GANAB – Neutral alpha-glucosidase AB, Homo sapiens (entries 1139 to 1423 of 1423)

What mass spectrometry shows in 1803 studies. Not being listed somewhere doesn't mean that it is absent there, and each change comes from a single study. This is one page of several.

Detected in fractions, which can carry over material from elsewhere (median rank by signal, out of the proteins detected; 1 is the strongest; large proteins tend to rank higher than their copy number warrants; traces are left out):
  MCF10A cells, extracellular vesicles; rank 130 of 740 (2 studies, 33 to 230)
  bronchial epithelial cells, mucus; rank 310 of 4000 (1 study)
  1411H cells, culture medium; rank 160 of 990 (1 study)
  omentum, extracellular matrix; rank 130 of 730 (1 study)
  breast fibroblasts, extracellular vesicles; rank 170 of 1100 (1 study)
  AsPC-1 cells, culture medium; rank 180 of 1300 (1 study)
  blood plasma, extracellular vesicles; rank 220 of 2000 (4 studies, 150 to 350)
  MEG-01 cells, secretome; rank 240 of 2300 (1 study)
  U2OS cells, nucleus; rank 280 of 3100 (1 study)
  SiHa cells, cytoplasm; rank 240 of 2200 (1 study)
  primary NK cells, extracellular vesicles; rank 220 of 1700 (1 study)
  MDA-MB-231 cells, extracellular vesicles; rank 220 of 1800 (4 studies, 75 to 260)
  HaCaT cells, culture medium; rank 180 of 1100 (1 study)
  BxPC-3 cells, culture medium; rank 260 of 2600 (1 study)
  H1299 cells, nuclear inclusions; rank 300 of 3300 (1 study)
  HUVEC, culture medium; rank 290 of 3100 (1 study)
  adipocytes, culture medium; rank 210 of 1600 (1 study)
  lung fibroblasts, extracellular matrix; rank 150 of 850 (1 study)
  ASC52telo cells, extracellular vesicles; rank 320 of 3700 (1 study)
  cerebrospinal fluid, extracellular vesicles; rank 190 of 1300 (1 study)
  T-47D cells, extracellular vesicles; rank 140 of 690 (1 study)
  nasal epithelial cells, mucus; rank 340 of 4000 (1 study)
  pancreatic stellate cells, culture medium; rank 250 of 2100 (1 study)
  MRC-5 cells, membranes; rank 230 of 1800 (2 studies, 130 to 330)
  HEK293 cells, nucleoplasm; rank 340 of 3700 (2 studies, 260 to 430)
  H1703 cells, culture medium; rank 190 of 1100 (1 study)
  MCF-7 cells, extracellular vesicles; rank 260 of 2000 (4 studies, 79 to 580)
  MDS-L cells, nucleus; rank 280 of 2400 (1 study)
  fibroblasts, culture medium; rank 210 of 1300 (1 study)
  breast adipose tissue, extracellular vesicles; rank 280 of 2300 (1 study)
  iPSC-derived astrocytes, extracellular vesicles (Homo sapiens with JC polyomavirus); rank 350 of 3600 (1 study)
  HPDE H6c7 cells, culture medium; rank 130 of 510 (1 study)
  stomach, ultrafiltrate fraction (<10 kDa); rank 120 of 410 (1 study)
  lung, soluble fraction; rank 280 of 2300 (1 study)
  A549 cells, culture medium; rank 320 of 2900 (2 studies, 290 to 340)
  IMR-90 cells, insoluble fraction; rank 500 of 7300 (1 study)
  fetal cortex cerebroids, soluble ECM fraction; rank 320 of 2800 (1 study)
  HBEC3-KT cells, culture medium; rank 130 of 460 (1 study)
  HL-60 cells, SMA-resistant membranes; rank 220 of 1400 (1 study)
  HS-5 cells, culture medium; rank 270 of 1900 (1 study)
  bronchial epithelial cells, apical secretome; rank 140 of 500 (1 study)
  H1650 cells, culture medium; rank 170 of 730 (1 study)
  HBEC34-KT cells, culture medium; rank 230 of 1400 (1 study)
  substantia nigra pars compacta, neuromelanin granules; rank 210 of 1200 (1 study)
  red blood cells, membranes; rank 210 of 1100 (1 study)
  neutrophils, cytosol; rank 130 of 450 (1 study)
  dental pulp stem cells, culture medium; rank 300 of 2300 (1 study)
  Jurkat cells, SMA-resistant membranes; rank 250 of 1500 (1 study)
  fibroblasts, cytosol (Homo sapiens with Murine respirovirus); rank 500 of 5900 (1 study)
  H2228 cells, culture medium; rank 240 of 1300 (1 study)
  carotid atherosclerotic plaque, extracellular vesicles; rank 210 of 980 (2 studies, 160 to 260)
  breast cancer bone metastatic cells, Dact1 condensates; rank 220 of 1100 (1 study)
  Huh7 cells, culture medium; rank 250 of 1400 (1 study)
  H1975 cells, culture medium; rank 170 of 640 (1 study)
  HF-TERT fibroblasts, cell surface (Homo sapiens with human cytomegalovirus); rank 280 of 1700 (1 study)
  pancreatic cancer cells, culture medium; rank 240 of 1300 (1 study)
  keratinocytes, culture medium; rank 250 of 1400 (2 studies, 190 to 310)
  myotubes, culture medium; rank 340 of 2500 (1 study)
  HCC4011 cells, culture medium; rank 200 of 850 (1 study)
  HCC4018 cells, culture medium; rank 260 of 1500 (1 study)
  pancreatic cancer stem cells, culture medium; rank 250 of 1400 (1 study)
  amniotic mesenchymal stem cells, culture medium; rank 210 of 970 (1 study)
  PANC-1 cells, culture medium; rank 270 of 1600 (3 studies, 88 to 430)
  ascites, extracellular vesicles; rank 330 of 2400 (2 studies, 300 to 360)
  ARH-77 cells, cell surface; rank 350 of 2500 (1 study)
  P493-6 cells, membranes; rank 370 of 2700 (1 study)
  C-33 A cells, cytoplasm; rank 340 of 2300 (1 study)
  myoblasts, membranes; rank 390 of 3000 (1 study)
  Huh7 cells, polysomes; rank 240 of 1100 (1 study)
  fibroblasts, cytosol; rank 570 of 6100 (1 study)
  aortic valve, extracellular vesicles; rank 220 of 900 (1 study)
  endothelial cells, extracellular vesicles; rank 240 of 1100 (1 study)
  placental mesenchymal stromal cells, extracellular vesicles; rank 220 of 880 (1 study)
  cerebral organoids, extracellular vesicles; rank 260 of 1300 (1 study)
  platelets, extracellular vesicles; rank 210 of 810 (1 study)
  hippocampus, RIPA buffer extract; rank 480 of 4200 (1 study)
  HUVEC, extracellular matrix deposit; rank 310 of 1700 (1 study)
  3D bone model, culture medium; rank 360 of 2300 (1 study)
  K562 cells, extracellular vesicles; rank 320 of 1700 (2 studies, 260 to 380)
  stem cells from human exfoliated deciduous teeth, culture medium; rank 350 of 2100 (1 study)
  SW480 cells, culture medium; rank 460 of 3700 (2 studies, 68 to 860)
  hippocampus, lysis buffer extract; rank 500 of 4300 (1 study)
  16HBE14o- cells, microvesicles (Homo sapiens with Mycobacteroides abscessus); rank 520 of 4500 (1 study)
  amniotic fluid, extracellular vesicles; rank 450 of 3400 (3 studies, 220 to 520)
  Jurkat cells, extracellular vesicles; rank 430 of 3100 (2 studies, 410 to 450)
  saliva, extracellular vesicles; rank 260 of 1100 (1 study)
  brain white matter, myelin; rank 540 of 4600 (1 study)
  endometrial tumor, extracellular vesicles; rank 240 of 900 (1 study)
  RPE1 cells, DNA-protein cross-links; rank 370 of 2200 (1 study)
  adipose-derived mesenchymal stromal cells, culture medium; rank 240 of 880 (3 studies, 240 to 370)
  mesenchymal stem cells, culture medium; rank 250 of 950 (1 study)
  MIA PaCa-2 cells, membranes; rank 390 of 2300 (1 study)
  amniotic epithelial cells, culture medium; rank 250 of 890 (1 study)
  MCF7 cells, cytosol; rank 240 of 810 (1 study)
  MDA-MB-231 cells, cytosol; rank 540 of 4200 (1 study)
  AGS cells, extracellular vesicles; rank 310 of 1400 (1 study)
  MDA-MB-231 cells, sheddome supernatant; rank 380 of 2100 (1 study)
  iPSC-derived astrocytes, extracellular vesicles; rank 510 of 3600 (1 study)
  HCT116 cells, mitochondria; rank 360 of 1900 (2 studies, 230 to 500)
  MIA PaCa-2 cells, culture medium; rank 430 of 2500 (3 studies, 220 to 440)
  RKO cells, culture medium; rank 420 of 2200 (1 study)
  blood plasma, depleted of abundant proteins; rank 490 of 3000 (3 studies, 290 to 650)
  THP-1 macrophages, culture medium; rank 300 of 1100 (2 studies, 280 to 320)
  LN-308 cells, culture medium; rank 300 of 1100 (1 study)
  fetal cortex cerebroids, insoluble extracellular matrix fraction; rank 460 of 2500 (1 study)
  iPSC-derived cardiac fibroblast matrix, decellularized extracellular matrix; rank 700 of 5700 (1 study)
  pancreatic cancer cell lines, nucleus; rank 490 of 2800 (1 study)
  MOLM-14 cells, extracellular vesicles; rank 510 of 2800 (1 study)
  liver, RIPA-soluble fraction; rank 450 of 2200 (1 study)
  iPSC-derived astrocytes, culture medium; rank 540 of 3100 (1 study)
  AGS cells, extracellular vesicles (Homo sapiens with Helicobacter pylori); rank 400 of 1600 (1 study)
  HD-MB03 cells, nucleus; rank 470 of 2200 (1 study)
  NCI-H2081 cells, culture medium; rank 380 of 1400 (1 study)
  apoptotic bodies, extracellular vesicles; rank 490 of 2200 (1 study)
  HEK293F cells, sucrose cushion pellet; rank 470 of 2000 (1 study)
  naive pluripotent stem cells, chromatin; rank 800 of 5600 (1 study)
  colorectal cancer organoids, culture medium; rank 660 of 3700 (1 study)
  aorta, whole extract; rank 480 of 2000 (1 study)
  cerebrospinal fluid, bead-enriched fraction; rank 420 of 1500 (1 study)
  white matter, extracellular vesicles; rank 660 of 3500 (1 study)
  Expi293F cells, extracellular vesicles; rank 610 of 2900 (1 study)
  mesenchymal stromal cells, extracellular vesicles; rank 540 of 2200 (1 study)
  aorta, anion exchange late peak; rank 470 of 1700 (1 study)
  bronchoalveolar lavage fluid, depleted of abundant proteins; rank 480 of 1700 (1 study)
  MCF-12F cells, mitochondria; rank 550 of 2100 (1 study)
  HIPEC cells, extracellular vesicles; rank 570 of 2200 (1 study)
  Huh7 cells, nucleus; rank 800 of 4200 (1 study)
  HIPEC cells, extracellular vesicles (Homo sapiens with Human betaherpesvirus 5); rank 600 of 2300 (1 study)
  BLaER1 cells, chromatin; rank 920 of 4800 (1 study)
  HEK293F cells, cytosol; rank 730 of 2900 (1 study)
  foreskin fibroblasts, nucleus; rank 930 of 4500 (1 study)
  LS1034 cells, culture medium; rank 1200 of 5700 (1 study)
  BEAS-2B cells, nucleus; rank 1000 of 3600 (1 study)

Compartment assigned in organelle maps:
  endoplasmic reticulum; MRC-5 cells, fibroblasts, U2OS cells, liver, HEK293 cells, CFBE41o- cells, A549 cells

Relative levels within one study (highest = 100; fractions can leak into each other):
  bone cancer cell lines 100, central nervous system cancer cell lines 89, upper aerodigestive tract cancer cell lines 82, thyroid cancer cells 81, down to biliary tract cancer cell lines 39
  SUM185PE cells 100, HCC2157 cells 87, HCC1599 cells 70, BT-549 cells 69, down to MDA-MB-468 cells 36
  hepatocytes 100, hepatic stellate cells 48, Kupffer cells 36, liver sinusoidal endothelial cells 28
  foreskin fibroblasts 100, embryoid bodies 68, induced pluripotent stem cells 54
  HL-60 cells 100, Kasumi-1 cells 70, THP-1 cells 69, ME-1 cells 69, down to HEL92.1.7 cells 24
  RPMI-7951 cells 100, SK-MEL-3 cells 96, A375 cells 88, SH-4 cells 58, down to G-361 cells 44
  TT cells 100, SU.86.86 cells 55, KYSE-270 cells 52, COR-L24 cells 35
  PLC/PRF/5 cells 100, Huh7 cells 97, Hep3B cells 69, SNU-182 cells 60, down to PH5CH hepatocytes 36
  SW1990 cells 100, Panc 10.05 cells 65, HPAC cells 59, AsPC-1 cells 56, down to MIA PaCa-2 cells 28
  PLC/PRF/5 cells 100, Huh7 cells 97, Hep3B cells 69, SNU-182 cells 60, down to PH5CM-LTb1 cells 26
  GIN28 cells membranes 100, GIN31 cells membranes 98, astrocytes membranes 78, GIN8 cells membranes 49
  OVSAHO cells 100, KURAMOCHI cells 92, CaOV3 cells 74, IGROV1 cells 73, down to JHOC-5 cells 43
  fractions of neural stem cells: cytosol 100, whole 84, nucleus 24
  fractions of HEK293T cells: REEP5-positive ER membrane vesicles 100, microsomes 16, whole 8
  fractions of HEK293T cells: SEC61b-positive ER membrane vesicles 100, microsomes 18, whole 8
  fractions of MDA-MB-231 cells: motile vesicles 100, large extracellular vesicles 56, blebbisomes 44, small extracellular vesicles 16

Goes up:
  human 1BR3-hTERT immortalized fibroblasts; 6 Gy irradiation (48 h) vs untreated, in PBRM1 knockout cells: 1.4× (n=2)
  serum of patients undergoing elective major surgery; first postoperative day vs before surgery: 1.7× (n=20)
  extracellular vesicles released by primary human brain microvascular endothelial cells grown in culture; 50 µM morphine (24 h) vs untreated: 1.6× (n=3)
  extracellular vesicles released by primary human brain microvascular endothelial cells grown in culture; 100 µM morphine (24 h) vs untreated: 1.7× (n=3)
  human Caki-1 clear cell renal carcinoma cells; ERRα shRNA knockdown vs control shRNA: 1.5× (n=3)
  human clear cell renal cell carcinoma (ccRCC) cell line cells; STBD1 siRNA knockdown vs control siRNA: 1.5× (n=3)
  cultured human cells (FamC set); Torin plus ATR inhibitor vs Torin alone: 1.3× (n=4)
  cultured human cells; STM METTL3 inhibitor vs DMSO: 1.3× (n=4)
  serum-free conditioned medium (secretome) of human DLD1 colorectal cancer cells; TXNIP knockout vs non-targeting control: 1.4× (n=3)
  esophageal biopsies from humans; Barrett's esophagus vs normal esophagus: 2.1× (n=5)
  human HEK293 cells; MRPS31 knockout vs wild type: 1.6× (n=4)
  mitochondria isolated from human HEK293 cells; GTPBP8 knockout vs wild type: 1.6× (n=3)
  human HEK293 cells; ATP5F1B knockout vs wild type: 2× (n=3)
  human HEK293T cells; cysteine-free medium vs complete medium (24 h): 1.7× (n=4)
  human HEK293T cells; MG132 vs DMSO in cysteine-free medium: 2.4× (n=4)
  human HEK293T cells; MLN4924 vs DMSO in cysteine-free medium: 2.3× (n=4)
  human induced pluripotent stem cells undergoing hepatogenic differentiation; day 12 of hepatogenic differentiation vs day 0 undifferentiated: 1.7× (n=4)
  human induced pluripotent stem cells undergoing hepatogenic differentiation; day 12 of HC3X differentiation vs day 0 undifferentiated: 1.7× (n=4)
  human HFFF-TERT fibroblasts, cell-surface glycoprotein enrichment; vaccinia virus infection (18 h) vs mock: 1.7× (n=2)
  human HL-60 acute myeloid leukemia cells; venetoclax-azacitidine resistant subline vs parental: 1.5× (n=4)
  human HT-1080 fibrosarcoma cells; RSL3 vs vehicle (DMSO): 1.3× (n=3)
  human imBMEP-A immortalized bone marrow erythroid progenitor cells; day 7 vs day 0 of differentiation: 1.5× (n=8)
  H9 human embryonic stem cells differentiating into induced neurons by NGN2 induction; day 6 vs day 0 of neuronal differentiation: 1.4× (n=2)
  H9 human embryonic stem cells differentiating into induced neurons by NGN2 induction; day 8 vs day 0 of neuronal differentiation: 1.3× (n=2)
  H9 human embryonic stem cells differentiating into induced neurons by NGN2 induction; day 10 vs day 0 of neuronal differentiation: 1.6× (n=2)
  day-12 induced neurons derived from human H9 embryonic stem cells; FAM134A/B/C, TEX264 and CCPG1 quintuple knockout vs wild type: 1.4× (n=3)
  human H9 embryonic stem cell-derived induced neurons at day 20 of differentiation; ATG12 knockout vs wild type: 1.5× (n=4)
  small extracellular vesicles from the supernatant of human iPSC-derived astrocytes; JC polyomavirus infection (day 28) vs mock infection: 1.7× (n=4)
  human NGN3-inducible iPSC-derived neurons (NGN3m line) differentiated in culture; day 3 vs day 0 of doxycycline-induced NGN3 differentiation: 1.8× (n=3)
  human NGN3-inducible iPSC-derived neurons (NGN3m line) differentiated in culture; day 5 vs day 0 of doxycycline-induced NGN3 differentiation: 2.4× (n=3)
  human Ff-I01 iPSCs differentiated into hepatocyte-like cells in 2D culture; day 9 of differentiation vs day 0 iPSCs: 1.5× (n=3)
  human Ff-I01 iPSCs differentiated into hepatocyte-like cells in 2D culture; day 11 of differentiation vs day 0 iPSCs: 2.1× (n=3)
  human Ff-I01 iPSCs differentiated into hepatocyte-like cells in 2D culture; day 13 of differentiation vs day 0 iPSCs: 3.5× (n=3)
  human Ff-I01 iPSCs differentiated into hepatocyte-like cells in 2D culture; day 17 of differentiation vs day 0 iPSCs: 4× (n=2)
  human Ff-I01 iPSCs differentiated into hepatocyte-like cells in 2D culture; day 21 of differentiation vs day 0 iPSCs: 2.9× (n=3)
  formalin-fixed paraffin-embedded kidney transplant biopsies from patients; polyomavirus BK nephropathy vs stable graft function control: 2.2× (n=5, technical repeats)
  fresh-frozen tumour tissue from patients with liver or bile duct cancers; hepatocellular carcinoma vs intrahepatic cholangiocarcinoma on normal liver: 2.5× (n=6)
  RIPA-insoluble protein fraction of human liver tissue; severe alcohol-related hepatitis vs healthy liver: 1.7× (n=11)
  human LM3 hepatocellular carcinoma cells; MALAT1 knockdown vs negative control: 1.7× (n=3)
  human LNCaP cells; compound T (48 h) vs DMSO: 1.6× (n=3)
  surgically resected lung tissue from lung adenocarcinoma patients; lung adenocarcinoma vs matched adjacent normal lung: 1.8× (n=22)
  human MCF10A cells; TGF-β1 (10 days) vs untreated: 1.3× (n=2)
  human MCF-7 breast cancer cells FACS-sorted from 3D spheroids; co-culture with neural progenitor cells vs spheroids alone: 1.5× (n=4)
  WHO grade I meningioma tumour tissue from patients; formalin-fixed paraffin-embedded vs fresh frozen preservation: 2.1× (n=8)
  human MIA PaCa-2 pancreatic cancer cells; JPH203 vs untreated: 1.4× (n=3)
  conditioned medium of human MIA PaCa-2 cells; MMP15 siRNA vs control siRNA: 1.7× (n=3)
  3D neural stem cell spheroids derived from human SBAD2 iPSCs by neural induction vs human SBAD2 induced pluripotent stem cells; day 21 neural stem cells vs day 0 iPSCs: 1.5× (n=5)
  human OMM2.5 uveal melanoma cells expressing Cas9 with a doxycycline-inducible CDS2 sgRNA; doxycycline-induced CDS2 knockout vs DMSO vehicle: 1.4× (n=3)
  human PC3 prostate cancer cells vs human RWPE-1 benign prostate epithelial cells; PC3 prostate cancer cells vs benign RWPE-1 cells, both in MEM: 2.1× (n=3)
  human PC3 cells; compound T (48 h) vs DMSO: 1.5× (n=3)
  hemoglobin-depleted erythrocyte ghosts from human donor blood; blood frozen at -80 °C for 21 days vs fresh, ghosts: 3.6× (n=3)
  erythrocyte membrane vesicles extruded from ghosts of human donor erythrocytes; blood frozen at -80 °C for 21 days vs fresh, extruded vesicles: 4× (n=3)
  erythrocyte membrane vesicles from human donor erythrocytes, purified by ultracentrifugation on a citrate cushion; blood frozen at -80 °C for 21 days vs fresh, ultracentrifuged vesicles: 3.6× (n=3)
  human ReNcell neural stem cells differentiated into neurons; day 3 vs day 0 of neuronal induction, 3D culture: 1.3× (n=2)
  human ReNcell neural stem cells differentiated into neurons; day 8 vs day 0 of neuronal induction, 3D culture: 1.5× (n=2)
  human ReNcell neural stem cells differentiated into neurons; day 18 vs day 0 of neuronal induction, 3D culture: 1.8× (n=2)
  human SH-SY5Y neuroblastoma cells; retinoic acid in 10% FBS for 6 days vs undifferentiated: 1.6× (n=3)
  human SH-SY5Y neuroblastoma cells; retinoic acid then retinoic acid plus TPA in 10% FBS for 6 days vs undifferentiated: 1.7× (n=3)
  human SH-SY5Y neuroblastoma cells; retinoic acid then retinoic acid plus TPA in 3% FBS for 6 days vs undifferentiated: 1.6× (n=3)
  patient-derived SU-DIPGXIII diffuse midline glioma cells; FB23-2 (8 µM, 24 h) vs DMSO: 2.1× (n=3)
  human SW1222 colorectal cancer cells; hypoxia vs normoxia, both at pH 6.4: 1.5× (n=3)
  laser-microdissected grey matter of temporal cortex from human post-mortem brain; semantic dementia vs non-demented controls: 1.6× (n=22)
  human THP-1 cells; Semliki Forest virus infection vs mock: 1.6× (n=4)
  PMA-differentiated human THP-1 macrophages; MVA infection (12 h) vs mock-infected (12 h): 1.6× (n=2)
  PMA-differentiated human THP-1 macrophages; MVA infection with cytosine arabinoside (12 h) vs mock-infected (12 h): 1.6× (n=2)
  human U251 glioblastoma cells under continuous temozolomide treatment; temozolomide for 6 days vs untreated: 1.6× (n=5)
  human U937 promonocytic cells; DON plus prostratin vs untreated: 1.3× (n=3)
  tissue-engineered human veins; reconditioning with whole blood vs decellularized: 3.4× (n=15)

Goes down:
  human A1847 ovarian cancer cells; dBET6-resistant vs parental: 1.8× (n=4)
  human A1847 ovarian cancer cells; thalidomide-degrader-resistant vs parental: 1.5× (n=4)
  angular gyrus of human brain, sarkosyl-insoluble fraction; Alzheimer's disease vs age-matched controls: 1.6× (n=44)
  primary B cells isolated from human peripheral blood and cultured; EBV infection (2 days) vs uninfected: 1.5× (n=3)
  primary B cells isolated from human peripheral blood and cultured; EBV infection (4 days) vs uninfected: 2.4× (n=3)
  primary B cells isolated from human peripheral blood and cultured; EBV infection (7 days) vs uninfected: 2.7× (n=3)
  primary B cells isolated from human peripheral blood and cultured; EBV infection (14 days) vs uninfected: 2.3× (n=3)
  primary B cells isolated from human peripheral blood and cultured; EBV infection (28 days) vs uninfected: 1.9× (n=3)
  human HaCaT keratinocyte cell line; UVA irradiation (24 h) vs unirradiated: 2× (n=5)
  hepatic progenitor cells (day 9 of differentiation) derived from human embryonic stem cells; HNF4A DNA-binding domain deletion vs wild type, at day 9: 2× (n=4)
  immature hepatocytes (day 16 of differentiation) derived from human embryonic stem cells; HNF4A DNA-binding domain deletion vs wild type, at day 16: 1.8× (n=4)
  human HT-29 colorectal adenocarcinoma cells; 50 µM mitragynine (24 h) vs DMSO vehicle: 1.6× (n=5)
  secretome (conditioned medium) of human Huh-7 cells; 5 uM alpha-amanitin (24 h) vs DMSO control: 1.5× (n=2)
  human iPSC-derived cardiomyocytes; day 60 vs day 5 of maturation, wild type: 1.8× (n=3)
  immortalized human KM155C25 skeletal muscle satellite cells; differentiation day 3 (72 h) vs proliferating myoblasts (day -1): 1.5× (n=3)
  immortalized human KM155C25 skeletal muscle satellite cells; differentiation day 4 (96 h) vs proliferating myoblasts (day -1): 1.6× (n=3)
  liver tissue from patients with hepatocellular carcinoma; hepatocellular carcinoma tumor vs adjacent non-tumor tissue: 1.5× (n=124)
  membrane proteins from human lung adenocarcinoma cell lines; CL1-5 cell line vs CL1-0 cell line: 1.9× (n=3)
  human RPE1 cells arrested in G1 with palbociclib; enlarged cells vs contact-inhibited cells, both in palbociclib for 6 days: 1.4× (n=3)
  in vitro differentiated human SGBS adipocytes; 10 µM TBBPA vs DMSO (8 days): 2× (n=4)
  human SKOV3-IP1 ovarian cancer cells; 500 nM decitabine vs untreated: 2.1× (n=3)
  formalin-fixed paraffin-embedded soft tissue sarcoma tumours from patients; leiomyosarcoma vs undifferentiated pleomorphic sarcoma: 1.5× (n=10)
  sonicate fluid from arthroplasty components removed at revision surgery from people; periprosthetic joint infection vs non-infectious arthroplasty failure: 1.5× (n=24)
  culture supernatant of human THP-1 cells; TNF plus cycloheximide (24 h) vs before treatment: 2.9× (n=4)

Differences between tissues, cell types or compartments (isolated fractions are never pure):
  Homo sapiens; embryonal carcinoma cells vs foreskin fibroblasts: 1.8× lower (n=3)
  Homo sapiens extracellular vesicles; adipocyte-fraction EVs vs stromal vascular fraction EVs: 13× higher (n=11)
  guanidine-HCl extracts of thoracic aortic aneurysm tissue from patients; anion exchange early peak vs protein extract: 2.3× lower (n=3)
  Homo sapiens ascites; EV-rich SEC fraction vs bulk protein SEC fraction: 40× higher (n=12)
  extracellular vesicles isolated by density gradient from postmortem brain tissue of individuals with Alzheimer's disease; density fraction 4 (endo-lysosomal-enriched EVs) vs fraction 1 (plasma membrane-enriched EVs): 2.1× higher (n=8)
  extracellular vesicles isolated by density gradient from postmortem brain tissue of individuals with Alzheimer's disease; density fraction 7 (mitochondria-enriched EVs) vs fraction 4 (endo-lysosomal-enriched EVs): 1.7× higher (n=8)
  Homo sapiens; cancer-associated fibroblasts vs cancer cell lines: 1.6× higher (n=3)
  Homo sapiens cardiac progenitor cells extracellular vesicles; P1 subpopulation vs unfractionated bulk sEVs: 2.5× lower (n=4)
  small extracellular vesicles from human cardiac progenitor cell cultures, SEC-separated; P1 vs P2 subpopulation: 2.2× lower (n=4)
  cortical brain tissue of healthy adult humans; isolated cerebral vessels vs bulk cortical tissue: 2.2× higher (n=4)
  Homo sapiens cerebrospinal fluid; extracellular vesicles vs input CSF: 14× higher (n=2, technical repeats)
  Homo sapiens cultured cells; nucleus vs cytoplasm in mock-infected cells: 13× lower (n=4)
  Homo sapiens; cultured fibroblasts vs cultured keratinocytes: 2.6× higher (n=5)
  Homo sapiens; embryonic stem cells vs foreskin fibroblasts: 1.6× lower (n=3)
  Homo sapiens; fibroblasts vs embryonic stem cells: 1.6× higher (n=3)
  Homo sapiens; fibroblasts vs iPSCs: 1.9× higher (n=3)
  Homo sapiens foreskin fibroblasts; nuclear vs cytoplasmic fraction, mock-infected: 11× lower (n=3)
  Homo sapiens HBMEC/ciB cells; plasma membrane vs crude membrane in HBMEC/ciB cells: 1.5× lower (n=3)
  Homo sapiens hCMEC/D3 cells; plasma membrane vs crude membrane in hCMEC/D3 cells: 1.6× lower (n=3)
  Homo sapiens HEK293F cells; nuclear fraction vs cytoplasmic fraction: 9.9× lower (n=4)
  human HEK293T cells expressing cleavable epitope-tagged REEP5; microsomes vs cell lysate: 2.1× higher (n=3)
  human HEK293T cells expressing cleavable epitope-tagged SEC61b; microsomes vs cell lysate: 2× higher (n=3)
  Homo sapiens; hepatic stellate cells vs hepatocytes: 2× lower (n=3)
  Homo sapiens; Huh-7 Lunet hepatoma cells vs HEK293 cells: 2.6× higher (n=4)
  extracellular vesicles from conditioned medium of human Jurkat cells; 100,000 g pellet vs 10,000 g pellet: 2.1× lower (n=3)
  Homo sapiens; liver sinusoidal endothelial cells vs hepatocytes: 3.6× lower (n=3)
  Homo sapiens; MCF-7 vs HEK293 cells: 1.5× higher (n=3)
  extracellular vesicles from human MDA-MB-231 breast cancer cells; MoVes vs small EVs: 6.5× higher (n=3)
  Homo sapiens; monocytes vs CD8+ T cells: 1.6× higher (n=4)
  serum-free conditioned medium of human MRC5 lung fibroblasts; extracellular vesicle fraction vs soluble factor fraction: 5× lower (n=5)
  human neural stem cells; nucleus vs whole cell input: 3.6× lower (n=4)
  human neural stem cells; nucleus vs cytosol: 4.2× lower (n=4)
  Homo sapiens; RKO cells vs iPSCs: 1.3× lower (n=3)
  Homo sapiens; tumor cell compartment vs stroma compartment, primary tumor: 2.9× higher (n=12)
  human SW480 colorectal cancer cells; small extracellular vesicles vs cell lysate: 170× lower (n=3)
  human SW480 colorectal cancer cells; large extracellular vesicles vs cell lysate: 26× lower (n=3)
  human SW480 colorectal cancer cells; small membrane-bound remnants vs cell lysate: 2× lower (n=3)
  human SW620 colorectal cancer cells; small extracellular vesicles vs cell lysate: 36× lower (n=3)
  human SW620 colorectal cancer cells; large extracellular vesicles vs cell lysate: 4× lower (n=3)

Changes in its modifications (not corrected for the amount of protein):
  K39 acetylation (Q14697): human HAP1 cells; MS-275 (3 µM, 24 h) vs untreated: 1.4× higher (n=3)
  K39 acetylation (Q14697): human HAP1 cells; HDAC3 knockout with catalytically inactive HDAC3 vs wild type: 1.5× higher (n=3)
  S52 phosphorylation (Q14697): human PANC-1 pancreatic carcinoma cells; vvDD-IL2 vaccinia virus infection vs mock: 1.7× higher (n=4)
  S916 phosphorylation (Q14697): human ML-1 cells; 10% serum (10 min) vs untreated: 2.8× higher (n=4)